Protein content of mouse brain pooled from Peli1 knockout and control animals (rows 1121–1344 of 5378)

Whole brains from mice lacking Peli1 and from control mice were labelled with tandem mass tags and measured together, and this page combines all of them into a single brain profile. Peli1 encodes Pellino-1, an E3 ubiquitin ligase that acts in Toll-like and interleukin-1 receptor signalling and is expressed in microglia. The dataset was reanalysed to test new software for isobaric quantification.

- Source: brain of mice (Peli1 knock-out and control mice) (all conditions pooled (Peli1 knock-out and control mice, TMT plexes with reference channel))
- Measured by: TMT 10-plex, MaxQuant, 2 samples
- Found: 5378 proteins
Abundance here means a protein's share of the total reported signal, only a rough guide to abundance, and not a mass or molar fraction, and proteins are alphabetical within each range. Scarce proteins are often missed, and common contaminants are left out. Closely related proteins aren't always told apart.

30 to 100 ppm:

| Gene | Description |
| --- | --- |
| Abhd12 | Lysophosphatidylserine lipase ABHD12 |
| Abi2 | Abl interactor 2 |
| Ablim2 | Actin-binding LIM protein 2 |
| Acad9 | Complex I assembly factor ACAD9, mitochondrial |
| Acat2 | Acetyl-CoA acetyltransferase, cytosolic |
| Aco1 | Cytoplasmic aconitate hydratase |
| Acp1 | Low molecular weight phosphotyrosine protein phosphatase |
| Adam23 | Disintegrin and metalloproteinase domain-containing protein 23 |
| Adss1 | Adenylosuccinate synthetase isozyme 1 |
| Aifm1 | Apoptosis-inducing factor 1, mitochondrial |
| Aldh1b1 | Aldehyde dehydrogenase X, mitochondrial |
| Anxa2 | Annexin A2 |
| Apmap | Adipocyte plasma membrane-associated protein |
| App | Amyloid-beta precursor protein |
| Arfgap1 | ADP-ribosylation factor GTPase-activating protein 1 |
| Arfgef1 | Brefeldin A-inhibited guanine nucleotide-exchange protein 1 |
| Armc10 | Armadillo repeat-containing protein 10 |
| Arrb1 | Beta-arrestin-1 |
| Atad1 | Outer mitochondrial transmembrane helix translocase |
| Atcay | Caytaxin |
| Atp5pf | ATP synthase peripheral stalk subunit F6, mitochondrial |
| Atp6ap1 | V-type proton ATPase subunit S1 |
| Bcat1 | Branched-chain-amino-acid aminotransferase, cytosolic |
| Brsk2 | Serine/threonine-protein kinase BRSK2 |
| Cacna2d2 | Voltage-dependent calcium channel subunit alpha-2/delta-2 |
| Cacybp | Calcyclin-binding protein |
| Cadm4 | Cell adhesion molecule 4 |
| Cdc42bpb | Serine/threonine-protein kinase MRCK beta |
| Cds2 | Phosphatidate cytidylyltransferase 2 |
| Celf2 | CUGBP Elav-like family member 2 |
| Chchd6 | MICOS complex subunit Mic25 |
| Clic4 | Chloride intracellular channel protein 4 |
| Clip2 | CAP-Gly domain-containing linker protein 2 |
| Clu | Clusterin |
| Cops3 | COP9 signalosome complex subunit 3 |
| Cops6 | COP9 signalosome complex subunit 6 |
| Cryab | Alpha-crystallin B chain |
| Csnk2a2 | Casein kinase II subunit alpha' |
| Cspg5 | Chondroitin sulfate proteoglycan 5 |
| Cttnbp2 | Cortactin-binding protein 2 |
| Cul2 | Cullin-2 |
| Cyfip1 | Cytoplasmic FMR1-interacting protein 1 |
| Cyld | Ubiquitin carboxyl-terminal hydrolase CYLD |
| Cyria | CYFIP-related Rac1 interactor A |
| Ddost | Dolichyl-diphosphooligosaccharide--protein glycosyltransferase 48 kDa subunit |
| Decr1 | 2,4-dienoyl-CoA reductase [(3E)-enoyl-CoA-producing], mitochondrial |
| Dip2b | Disco-interacting protein 2 homolog B |
| Dlgap2 | Disks large-associated protein 2 |
| Dnaja3 | DnaJ homolog subfamily A member 3, mitochondrial |
| Drg2 | Developmentally-regulated GTP-binding protein 2 |
| Dync1li2 | Cytoplasmic dynein 1 light intermediate chain 2 |
| Dynlrb1 | Dynein light chain roadblock-type 1 |
| Eif2s1 | Eukaryotic translation initiation factor 2 subunit 1 |
| Eif3l | Eukaryotic translation initiation factor 3 subunit L |
| Eif4a1 | Eukaryotic initiation factor 4A-I |
| Eif4b | Eukaryotic translation initiation factor 4B |
| Eif5 | Eukaryotic translation initiation factor 5 |
| Endod1 | Endonuclease domain-containing 1 protein |
| Ensa | Alpha-endosulfine |
| Epdr1 | Mammalian ependymin-related protein 1 |
| Ephx2 | Bifunctional epoxide hydrolase 2 |
| Erp44 | Endoplasmic reticulum resident protein 44 |
| Exoc2 | Exocyst complex component 2 |
| Farp1 | FERM, ARHGEF and pleckstrin domain-containing protein 1 |
| Fbxo2 | F-box only protein 2 |
| Fdps | Farnesyl pyrophosphate synthase |
| Fga | Fibrinogen alpha chain |
| Fgb | Fibrinogen beta chain |
| Fgg | Fibrinogen gamma chain |
| Fkbp8 | Peptidyl-prolyl cis-trans isomerase FKBP8 |
| Fus | RNA-binding protein FUS |
| G3bp2 | Ras GTPase-activating protein-binding protein 2 |
| Gabbr1 | Gamma-aminobutyric acid type B receptor subunit 1 |
| Gabrg2 | Gamma-aminobutyric acid receptor subunit gamma-2 |
| Git1 | ARF GTPase-activating protein GIT1 |
| Glg1 | Golgi apparatus protein 1 |
| Glrx3 | Glutaredoxin-3 |
| Gnl1 | Guanine nucleotide-binding protein-like 1 |
| Gria1 | Glutamate receptor 1 |
| Grpel1 | GrpE protein homolog 1, mitochondrial |
| Gsn | Gelsolin |
| H1-4 | Histone H1.4 |
| Hacd3 | Very-long-chain (3R)-3-hydroxyacyl-CoA dehydratase 3 |
| Hexb | Beta-hexosaminidase subunit beta |
| Hnrnpdl | Heterogeneous nuclear ribonucleoprotein D-like |
| Hnrnpll | Heterogeneous nuclear ribonucleoprotein L-like |
| Iars1 | Isoleucine--tRNA ligase, cytoplasmic |
| Ilf3 | Interleukin enhancer-binding factor 3 |
| Inpp4a | Inositol polyphosphate-4-phosphatase type I A |
| Iqsec2 | IQ motif and SEC7 domain-containing protein 2 |
| Ivd | Isovaleryl-CoA dehydrogenase, mitochondrial |
| Kars1 | Lysine--tRNA ligase |
| Kcnma1 | Calcium-activated potassium channel subunit alpha-1 |
| Kctd12 | BTB/POZ domain-containing protein KCTD12 |
| Kif5b | Kinesin-1 heavy chain |
| Lamb2 | Laminin subunit beta-2 |
| Lamc1 | Laminin subunit gamma-1 |
| Lgalsl | Galectin-related protein |
| Map4 | Microtubule-associated protein 4 |
| Mapk10 | Mitogen-activated protein kinase 10 |
| Mapk3 | Mitogen-activated protein kinase 3 |
| Mapre1 | Microtubule-associated protein RP/EB family member 1 |
| Mark3 | MAP/microtubule affinity-regulating kinase 3 |
| Mars1 | Methionine--tRNA ligase, cytoplasmic |
| Mfn2 | Mitofusin-2 |
| Mgst3 | Glutathione S-transferase 3, mitochondrial |
| Micu3 | Calcium uptake protein 3, mitochondrial |
| Mthfd1l | Monofunctional C1-tetrahydrofolate synthase, mitochondrial |
| Mtx2 | Metaxin-2 |
| Myef2 | Myelin expression factor 2 |
| Myo16 | Unconventional myosin-XVI |
| Myo1d | Unconventional myosin-Id |
| Naxe | NAD(P)H-hydrate epimerase |
| Nckipsd | NCK-interacting protein with SH3 domain |
| Ndrg4 | Protein NDRG4 |
| Ndufb1 | NADH dehydrogenase [ubiquinone] 1 beta subcomplex subunit 1 |
| Nedd4 | E3 ubiquitin-protein ligase NEDD4 |
| Nmt1 | Glycylpeptide N-tetradecanoyltransferase 1 |
| Nptx1 | Neuronal pentraxin-1 |
| Nt5c | 5'(3')-deoxyribonucleotidase, cytosolic type |
| Nudt3 | Diphosphoinositol polyphosphate phosphohydrolase 1 |
| Olfm1 | Noelin |
| Osbp | Oxysterol-binding protein 1 |
| Pa2g4 | Proliferation-associated protein 2G4 |
| Paics | Bifunctional phosphoribosylaminoimidazole carboxylase/phosphoribosylaminoimidazole succinocarboxamide synthetase |
| Pdia4 | Protein disulfide-isomerase A4 |
| Pdia6 | Protein disulfide-isomerase A6 |
| Pdk3 | [Pyruvate dehydrogenase (acetyl-transferring)] kinase isozyme 3, mitochondrial |
| Picalm | Phosphatidylinositol-binding clathrin assembly protein |
| Pin1 | Peptidyl-prolyl cis-trans isomerase NIMA-interacting 1 |
| Pip4k2c | Phosphatidylinositol 5-phosphate 4-kinase type-2 gamma |
| Pitpnm1 | Membrane-associated phosphatidylinositol transfer protein 1 |
| Pld3 | 5'-3' exonuclease PLD3 |
| Plpbp | Pyridoxal phosphate homeostasis protein |
| Plpp3 | Phospholipid phosphatase 3 |
| Ppa2 | Inorganic pyrophosphatase 2, mitochondrial |
| Ppm1h | Protein phosphatase 1H |
| Ppp2r5c | Serine/threonine-protein phosphatase 2A 56 kDa regulatory subunit gamma isoform |
| Prkcsh | Glucosidase 2 subunit beta |
| Prmt1 | Protein arginine N-methyltransferase 1 |
| Psip1 | PC4 and SFRS1-interacting protein |
| Psmb6 | Proteasome subunit beta type-6 |
| Psmb7 | Proteasome subunit beta type-7 |
| Psmd8 | 26S proteasome non-ATPase regulatory subunit 8 |
| Pspc1 | Paraspeckle component 1 |
| Ptprs | Receptor-type tyrosine-protein phosphatase S |
| Rab12 | Ras-related protein Rab-12 |
| Rab21 | Ras-related protein Rab-21 |
| Rab3d | Ras-related protein Rab-3D |
| Rab3gap1 | Rab3 GTPase-activating protein catalytic subunit |
| Rab3gap2 | Rab3 GTPase-activating protein non-catalytic subunit |
| Rab5b | Ras-related protein Rab-5B |
| Ranbp1 | Ran-specific GTPase-activating protein |
| Rangap1 | Ran GTPase-activating protein 1 |
| Rhog | Rho-related GTP-binding protein RhoG |
| Rims1 | Regulating synaptic membrane exocytosis protein 1 |
| Rnh1 | Ribonuclease inhibitor |
| Rnpep | Aminopeptidase B |
| Rpl10/Rpl10l | Large ribosomal subunit protein uL16 |
| Rpl11 | Large ribosomal subunit protein uL5 |
| Rpl13a | Large ribosomal subunit protein uL13 |
| Rpl15 | Large ribosomal subunit protein eL15 |
| Rpl17 | Large ribosomal subunit protein uL22 |
| Rpl18 | Large ribosomal subunit protein eL18 |
| Rpl18a | Large ribosomal subunit protein eL20 |
| Rpl24 | Large ribosomal subunit protein eL24 |
| Rpl27a | Large ribosomal subunit protein uL15 |
| Rpl31 | Large ribosomal subunit protein eL31 |
| Rpl35a | Large ribosomal subunit protein eL33 |
| Rpl38 | Large ribosomal subunit protein eL38 |
| Rps12 | Small ribosomal subunit protein eS12 |
| Rps15a | Small ribosomal subunit protein uS8 |
| Rps23 | Small ribosomal subunit protein uS12 |
| Rps25 | Small ribosomal subunit protein eS25 |
| Rps28 | Small ribosomal subunit protein eS28 |
| RTRAF | RNA transcription, translation and transport factor protein |
| Scamp1 | Secretory carrier-associated membrane protein 1 |
| Septin4 | Septin-4 |
| Serbp1 | SERPINE1 mRNA-binding protein 1 |
| Serpina1c/Serpina1a | Alpha-1-antitrypsin 1-3 |
| Serpinb6 | Serpin B6 |
| Sfxn1 | Sideroflexin-1 |
| Sh3gl3 | Endophilin-A3 |
| Shank2 | SH3 and multiple ankyrin repeat domains protein 2 |
| Skt | Sickle tail protein |
| Slc12a2 | Solute carrier family 12 member 2 |
| Slc25a1 | Tricarboxylate transport protein, mitochondrial |
| Slc25a46 | Mitochondrial outer membrane protein SLC25A46 |
| Slc2a1 | Solute carrier family 2, facilitated glucose transporter member 1 |
| Slc30a3 | Probable proton-coupled zinc antiporter SLC30A3 |
| Slc44a1 | Choline transporter-like protein 1 |
| Slk | STE20-like serine/threonine-protein kinase |
| Smap1 | Stromal membrane-associated protein 1 |
| Snph | Syntaphilin |
| Snrnp200 | U5 small nuclear ribonucleoprotein 200 kDa helicase |
| Snx1 | Sorting nexin-1 |
| Snx3 | Sorting nexin-3 |
| Sorbs2 | Sorbin and SH3 domain-containing protein 2 |
| Sri | Sorcin |
| Srr | Serine racemase |
| Ssb | Lupus La protein homolog |
| Stk39 | STE20/SPS1-related proline-alanine-rich protein kinase |
| Stmn2 | Stathmin-2 |
| Strap | Serine-threonine kinase receptor-associated protein |
| Stxbp5l | Syntaxin-binding protein 5-like |
| Sub1 | Activated RNA polymerase II transcriptional coactivator p15 |
| Sult4a1 | Sulfotransferase 4A1 |
| Tars3 | Threonine--tRNA ligase 2, cytoplasmic |
| Tceal5 | Transcription elongation factor A protein-like 5 |
| Tecr | Very-long-chain enoyl-CoA reductase |
| Timm44 | Mitochondrial import inner membrane translocase subunit TIM44 |
| Timm50 | Mitochondrial import inner membrane translocase subunit TIM50 |
| Tln1 | Talin-1 |
| Tollip | Toll-interacting protein |
| Trappc3 | Trafficking protein particle complex subunit 3 |
| Trim3 | Tripartite motif-containing protein 3 |
| Tsn | Translin |
| Tst | Thiosulfate sulfurtransferase |
| Txnrd1 | Thioredoxin reductase 1, cytoplasmic |
| Upf1 | Regulator of nonsense transcripts 1 |
| Vars1 | Valine--tRNA ligase |
| Xpnpep1 | Xaa-Pro aminopeptidase 1 |
| Xpo7 | Exportin-7 |
| Ykt6 | Synaptobrevin homolog YKT6 |